Proteome of human Huh7 hepatocellular carcinoma cells, parental and sorafenib- or lenvatinib-resistant (rows 1–193 of 7354)

Huh7 is a well-differentiated human hepatocellular carcinoma cell line. Parental cells and derivatives made resistant to sorafenib or lenvatinib were lysed whole in urea buffer and their proteins measured by label-free DIA mass spectrometry. Both drugs are multikinase inhibitors used against liver cancer; they block VEGF receptors and other receptor tyrosine kinases, and sorafenib also inhibits RAF kinases. This page combines the parental and the two resistant lines.

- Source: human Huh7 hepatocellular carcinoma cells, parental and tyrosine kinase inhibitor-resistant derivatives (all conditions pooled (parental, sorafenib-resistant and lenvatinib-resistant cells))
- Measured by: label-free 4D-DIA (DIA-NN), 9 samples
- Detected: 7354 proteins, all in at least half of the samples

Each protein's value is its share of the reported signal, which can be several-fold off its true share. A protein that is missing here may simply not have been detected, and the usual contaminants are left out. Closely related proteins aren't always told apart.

- ACTG1 (Actin, cytoplasmic 2) [P63261]; 1.1%
- KRT18 (Keratin, type I cytoskeletal 18) [P05783]; 0.82%
- KRT8 (Keratin, type II cytoskeletal 8) [P05787]; 0.73%
- H1-2 (Histone H1.2) [P16403]; 0.46%
- KRT19 (Keratin, type I cytoskeletal 19) [P08727]; 0.45%
- RPS27A (Ubiquitin-ribosomal protein eS31 fusion protein) [P62979]; 0.44%
- EEF1A1 (Elongation factor 1-alpha 1) [P68104]; 0.43%
- ATP5F1B (ATP synthase F(1) complex subunit beta, mitochondrial) [P06576]; 0.42%
- SLC25A3 (Solute carrier family 25 member 3) [Q00325]; 0.41%
- H4C1 (Histone H4) [P62805]; 0.41%
- HSPE1 (10 kDa heat shock protein, mitochondrial) [P61604]; 0.41%
- ANXA2 (Annexin A2) [P07355]; 0.39%
- HSPA9 (Stress-70 protein, mitochondrial) [P38646]; 0.38%
- GAPDH (Glyceraldehyde-3-phosphate dehydrogenase) [P04406]; 0.37%
- HNRNPC (Heterogeneous nuclear ribonucleoproteins C1/C2) [P07910]; 0.35%
- H1-5 (Histone H1.5) [P16401]; 0.35%
- NPM1 (Nucleophosmin) [P06748]; 0.34%
- H2BC4 (Histone H2B type 1-C/E/F/G/I) [P62807]; 0.33%
- ATP5F1A (ATP synthase F(1) complex subunit alpha, mitochondrial) [P25705]; 0.33%
- VIM (Vimentin) [P08670]; 0.32%
- MDH2 (Malate dehydrogenase, mitochondrial) [P40926]; 0.32%
- LMNA (Prelamin-A/C) [P02545]; 0.32%
- HNRNPA1 (Heterogeneous nuclear ribonucleoprotein A1) [P09651]; 0.31%
- S100A10 (Protein S100-A10) [P60903]; 0.31%
- RPL27A (Large ribosomal subunit protein uL15) [P46776]; 0.3%
- RPL23A (Large ribosomal subunit protein uL23) [P62750]; 0.3%
- HNRNPH1 (Heterogeneous nuclear ribonucleoprotein H) [P31943]; 0.29%
- HNRNPA2B1 (Heterogeneous nuclear ribonucleoproteins A2/B1) [P22626]; 0.29%
- DDOST (Dolichyl-diphosphooligosaccharide--protein glycosyltransferase 48 kDa subunit) [P39656]; 0.29%
- HSPA5 (Endoplasmic reticulum chaperone BiP) [P11021]; 0.26%
- ATP1B1 (Sodium/potassium-transporting ATPase subunit beta-1) [P05026]; 0.26%
- CALR (Calreticulin) [P27797]; 0.26%
- PHB1 (Prohibitin 1) [P35232]; 0.26%
- H1-1 (Histone H1.1) [Q02539]; 0.26%
- HNRNPU (Heterogeneous nuclear ribonucleoprotein U) [Q00839]; 0.26%
- PPIA (Peptidyl-prolyl cis-trans isomerase A) [P62937]; 0.25%
- SLC25A5 (ADP/ATP translocase 2) [P05141]; 0.24%
- SRSF3 (Serine/arginine-rich splicing factor 3) [P84103]; 0.24%
- RPS7 (Small ribosomal subunit protein eS7) [P62081]; 0.23%
- H2AC20/H2AC18 (Histone H2A type 2-C) [Q16777]; 0.22%
- ILF3 (Interleukin enhancer-binding factor 3) [Q12906]; 0.22%
- SURF4 (Surfeit locus protein 4) [O15260]; 0.21%
- LMNB1 (Lamin-B1) [P20700]; 0.21%
- HSP90B1 (Endoplasmin) [P14625]; 0.21%
- HSPD1 (60 kDa heat shock protein, mitochondrial) [P10809]; 0.2%
- SHMT2 (Serine hydroxymethyltransferase, mitochondrial) [P34897]; 0.2%
- HSP90AB1 (Heat shock protein HSP 90-beta) [P08238]; 0.2%
- COX4I1 (Cytochrome c oxidase subunit 4 isoform 1, mitochondrial) [P13073]; 0.2%
- HNRNPM (Heterogeneous nuclear ribonucleoprotein M) [P52272]; 0.2%
- RPS8 (Small ribosomal subunit protein eS8) [P62241]; 0.2%
- P4HB (protein disulfide-isomerase) [H7BZ94]; 0.19%
- H3C1/H3-3A/H3C15 (Histone H3.1) [P68431]; 0.19%
- HM13 (Signal peptide peptidase) [Q8TCT9]; 0.19%
- BCLAF1 (Bcl-2-associated transcription factor 1) [Q9NYF8]; 0.18%
- CS (Citrate synthase, mitochondrial) [O75390]; 0.18%
- TUBA4A (Tubulin alpha-4A chain) [P68366]; 0.18%
- RPL6 (Large ribosomal subunit protein eL6) [Q02878]; 0.18%
- ATP5MG (ATP synthase F(0) complex subunit g, mitochondrial) [O75964]; 0.18%
- HSPA8 (Heat shock cognate 71 kDa protein) [P11142]; 0.18%
- MARCKS (Myristoylated alanine-rich C-kinase substrate) [P29966]; 0.17%
- PDIA3 (Protein disulfide-isomerase A3) [P30101]; 0.17%
- GLUD2 (Glutamate dehydrogenase 2, mitochondrial) [P49448]; 0.17%
- H2BC11 (Histone H2B type 1-J) [P06899]; 0.17%
- GANAB (Neutral alpha-glucosidase AB) [Q14697]; 0.17%
- NIPSNAP1 (Protein NipSnap homolog 1) [Q9BPW8]; 0.16%
- PTBP1 (Polypyrimidine tract-binding protein 1) [P26599]; 0.16%
- ETFA (Electron transfer flavoprotein subunit alpha, mitochondrial) [P13804]; 0.16%
- HNRNPDL (Heterogeneous nuclear ribonucleoprotein D-like) [O14979]; 0.16%
- PCBP1 (Poly(rC)-binding protein 1) [Q15365]; 0.15%
- ECH1 (Delta(3,5)-Delta(2,4)-dienoyl-CoA isomerase, mitochondrial) [Q13011]; 0.15%
- ETFB (Electron transfer flavoprotein subunit beta) [P38117]; 0.15%
- SOD2 (Superoxide dismutase [Mn], mitochondrial) [P04179]; 0.15%
- TPM4 (Tropomyosin alpha-4 chain) [P67936]; 0.15%
- SCP2 (Sterol carrier protein 2) [P22307]; 0.15%
- VDAC1 (Non-selective voltage-gated ion channel VDAC1) [P21796]; 0.15%
- RPL35A (Large ribosomal subunit protein eL33) [P18077]; 0.14%
- HADHB (Trifunctional enzyme subunit beta, mitochondrial) [P55084]; 0.14%
- PHB2 (Prohibitin-2) [Q99623]; 0.14%
- RPL11 (Large ribosomal subunit protein uL5) [P62913]; 0.14%
- RPLP2 (Large ribosomal subunit protein P2) [P05387]; 0.14%
- HNRNPK (Heterogeneous nuclear ribonucleoprotein K) [P61978]; 0.14%
- PRKCSH (Glucosidase 2 subunit beta) [P14314]; 0.14%
- CTSD (Cathepsin D) [P07339]; 0.14%
- SNU13 (NHP2-like protein 1) [P55769]; 0.14%
- ATP1A1 (Sodium/potassium-transporting ATPase subunit alpha-1) [P05023]; 0.14%
- RAB3D (Ras-related protein Rab-3D) [O95716]; 0.13%
- ATP5MF (ATP synthase F(0) complex subunit f, mitochondrial) [P56134]; 0.13%
- ERP29 (Endoplasmic reticulum resident protein 29) [P30040]; 0.13%
- NCL (Nucleolin) [H7BY16]; 0.13%
- STOM (Stomatin) [P27105]; 0.13%
- SNRPD3 (Small nuclear ribonucleoprotein Sm D3) [P62318]; 0.13%
- SPTBN1 (Spectrin beta chain, non-erythrocytic 1) [Q01082]; 0.13%
- VDAC2 (Non-selective voltage-gated ion channel VDAC2) [P45880]; 0.12%
- SRSF7 (Serine/arginine-rich splicing factor 7) [Q16629]; 0.12%
- NME1 (Nucleoside diphosphate kinase A) [P15531]; 0.12%
- HIGD1A (HIG1 domain family member 1A, mitochondrial) [Q9Y241]; 0.12%
- EEF2 (Elongation factor 2) [P13639]; 0.12%
- RBMXL1 (RNA binding motif protein, X-linked-like-1) [Q96E39]; 0.12%
- HNRNPD (Heterogeneous nuclear ribonucleoprotein D0) [Q14103]; 0.12%
- PLEC (Plectin) [Q15149]; 0.12%
- MYL6 (Myosin light polypeptide 6) [P60660]; 0.12%
- MATR3 (Matrin 3) [A8MXP9]; 0.12%
- ERH (Enhancer of rudimentary homolog) [P84090]; 0.12%
- PPIB (Peptidyl-prolyl cis-trans isomerase B) [P23284]; 0.12%
- RAP1A (Ras-related protein Rap-1A) [P62834]; 0.12%
- RPL27 (Large ribosomal subunit protein eL27) [P61353]; 0.11%
- IGF2BP3 (Insulin-like growth factor 2 mRNA-binding protein 3) [O00425]; 0.11%
- RRBP1 (Ribosome-binding protein 1) [Q9P2E9]; 0.11%
- SPTAN1 (Spectrin alpha chain, non-erythrocytic 1) [Q13813]; 0.11%
- BSG (Basigin) [P35613]; 0.11%
- AHNAK (Neuroblast differentiation-associated protein AHNAK) [Q09666]; 0.11%
- RPN1 (Dolichyl-diphosphooligosaccharide--protein glycosyltransferase subunit 1) [P04843]; 0.11%
- RPL14 (Large ribosomal subunit protein eL14) [P50914]; 0.11%
- RPL13 (Large ribosomal subunit protein eL13) [P26373]; 0.11%
- HNRNPA3 (Heterogeneous nuclear ribonucleoprotein A3) [P51991]; 0.11%
- HYOU1 (Hypoxia up-regulated protein 1) [Q9Y4L1]; 0.11%
- MGST1 (Microsomal glutathione S-transferase 1) [P10620]; 0.11%
- HNRNPR (Heterogeneous nuclear ribonucleoprotein R) [O43390]; 0.11%
- RPS3 (Small ribosomal subunit protein uS3) [P23396]; 0.11%
- ACTB (Actin beta) [A0A2R8YFE2]; 0.11%
- RPL26 (Large ribosomal subunit protein uL24) [P61254]; 0.11%
- YWHAZ (14-3-3 protein zeta/delta) [P63104]; 0.11%
- RHOA (Transforming protein RhoA) [P61586]; 0.1%
- PRDX1 (Peroxiredoxin-1) [Q06830]; 0.1%
- RAN (GTP-binding nuclear protein Ran) [P62826]; 0.1%
- SNRPD2 (Small nuclear ribonucleoprotein Sm D2) [P62316]; 0.1%
- PCBP2 (Poly(rC)-binding protein 2) [Q15366]; 0.1%
- SLC3A2 (Amino acid transporter heavy chain SLC3A2) [P08195]; 0.1%
- TUFM (Elongation factor Tu, mitochondrial) [P49411]; 0.1%
- RAB2A (Ras-related protein Rab-2A) [P61019]; 0.1%
- CALU (Calumenin) [O43852]; 0.1%
- FBL (rRNA 2'-O-methyltransferase fibrillarin) [P22087]; 0.1%
- RAB11B (Ras-related protein Rab-11B) [Q15907]; 0.1%
- RPL4 (Large ribosomal subunit protein uL4) [P36578]; 0.1%
- TUBB (Tubulin beta chain) [P07437]; 0.1%
- HNRNPH2 (Heterogeneous nuclear ribonucleoprotein H2) [P55795]; 0.099%
- MYL12B/MYL12A (Myosin regulatory light chain 12B) [O14950]; 0.098%
- TUBB4B (Tubulin beta-4B chain) [P68371]; 0.098%
- ATP5F1C (ATP synthase F(1) complex subunit gamma, mitochondrial) [P36542]; 0.098%
- TXNDC5 (Thioredoxin domain-containing protein 5) [Q8NBS9]; 0.097%
- LAMP1 (Lysosome-associated membrane glycoprotein 1) [P11279]; 0.097%
- TFRC (Transferrin receptor protein 1) [P02786]; 0.096%
- RPL18 (Large ribosomal subunit protein eL18) [Q07020]; 0.096%
- PRDX3 (Thioredoxin-dependent peroxide reductase, mitochondrial) [P30048]; 0.096%
- CLTC (Clathrin heavy chain 1) [Q00610]; 0.095%
- PRDX5 (Peroxiredoxin-5, mitochondrial) [P30044]; 0.095%
- PDIA6 (Protein disulfide-isomerase A6) [Q15084]; 0.095%
- RPS3A (Small ribosomal subunit protein eS1) [P61247]; 0.094%
- SSR1 (Translocon-associated protein subunit alpha) [P43307]; 0.094%
- H3-7 (Histone H3-7) [Q5TEC6]; 0.094%
- LRRC59 (Leucine-rich repeat-containing protein 59) [Q96AG4]; 0.094%
- DDX5 (Probable ATP-dependent RNA helicase DDX5) [P17844]; 0.093%
- RPLP1 (Large ribosomal subunit protein P1) [P05386]; 0.093%
- PKM (Pyruvate kinase PKM) [P14618]; 0.093%
- NONO (Non-POU domain-containing octamer-binding protein) [Q15233]; 0.093%
- ATP2A2 (Sarcoplasmic/endoplasmic reticulum calcium ATPase 2) [P16615]; 0.092%
- ATP5PO (ATP synthase peripheral stalk subunit OSCP, mitochondrial) [P48047]; 0.091%
- CANX (Calnexin) [P27824]; 0.091%
- PARP1 (Poly [ADP-ribose] polymerase 1) [P09874]; 0.091%
- RPS21 (Small ribosomal subunit protein eS21) [P63220]; 0.091%
- HNRNPA0 (Heterogeneous nuclear ribonucleoprotein A0) [Q13151]; 0.09%
- C1QBP (Complement component 1 Q subcomponent-binding protein, mitochondrial) [Q07021]; 0.09%
- DDX17 (Probable ATP-dependent RNA helicase DDX17) [Q92841]; 0.09%
- SLC25A6 (ADP/ATP translocase 3) [P12236]; 0.09%
- RPS9 (Small ribosomal subunit protein uS4) [P46781]; 0.09%
- ENO1 (Alpha-enolase) [P06733]; 0.09%
- MYH9 (Myosin-9) [P35579]; 0.089%
- FAU (Ubiquitin-like FUBI-ribosomal protein eS30 fusion protein) [P62861]; 0.089%
- CYB5R3 (NADH-cytochrome b5 reductase 3) [P00387]; 0.089%
- VDAC3 (Non-selective voltage-gated ion channel VDAC3) [Q9Y277]; 0.089%
- DLD (Dihydrolipoyl dehydrogenase, mitochondrial) [P09622]; 0.088%
- GRPEL1 (GrpE protein homolog 1, mitochondrial) [Q9HAV7]; 0.088%
- UQCRFS1 (Cytochrome b-c1 complex subunit Rieske, mitochondrial) [P47985]; 0.087%
- LMNB2 (Lamin-B2) [Q03252]; 0.087%
- RPS11 (Small ribosomal subunit protein uS17) [P62280]; 0.087%
- SFPQ (Splicing factor, proline- and glutamine-rich) [P23246]; 0.086%
- PGRMC1 (Membrane-associated progesterone receptor component 1) [O00264]; 0.086%
- RPS25 (Small ribosomal subunit protein eS25) [P62851]; 0.086%
- ACTBL2 (Beta-actin-like protein 2) [Q562R1]; 0.086%
- GNB2 (Guanine nucleotide-binding protein G(I)/G(S)/G(T) subunit beta-2) [P62879]; 0.085%
- PLD3 (5'-3' exonuclease PLD3) [Q8IV08]; 0.085%
- HSD17B4 (Peroxisomal multifunctional enzyme type 2) [P51659]; 0.085%
- RPN2 (Dolichyl-diphosphooligosaccharide--protein glycosyltransferase subunit 2) [P04844]; 0.084%
- ALDH2 (Aldehyde dehydrogenase, mitochondrial) [P05091]; 0.084%
- TST (Thiosulfate sulfurtransferase) [Q16762]; 0.084%
- RPLP0 (Large ribosomal subunit protein uL10) [P05388]; 0.084%
- PRDX4 (Peroxiredoxin-4) [Q13162]; 0.084%
- TXN (Thioredoxin) [P10599]; 0.084%
- PRDX2 (Peroxiredoxin-2) [P32119]; 0.083%
- VAPA (Vesicle-associated membrane protein-associated protein A) [Q9P0L0]; 0.083%
- TUBA1C (Tubulin alpha-1C chain) [Q9BQE3]; 0.083%
- MAOA (Amine oxidase [flavin-containing] A) [P21397]; 0.083%
- AIFM1 (Apoptosis-inducing factor 1, mitochondrial) [O95831]; 0.083%

Cytoplasmic actin and the simple-epithelial keratins 8 and 18 lead the list, as expected for carcinoma cells of hepatocyte origin, with keratin 19 (a biliary/progenitor keratin expressed by Huh7) and vimentin also prominent. Alongside them sit histones, ribosomal proteins, mitochondrial ATP synthase subunits and chaperones, and hnRNPs, the usual backbone of a cultured-cell lysate. Values are shares of total protein intensity, not absolute amounts. All samples derive from one cell line, so replicates are culture repeats and not independent individuals. Because resistant and parental cells are pooled, the ranking describes Huh7-derived cells in general and not any single line.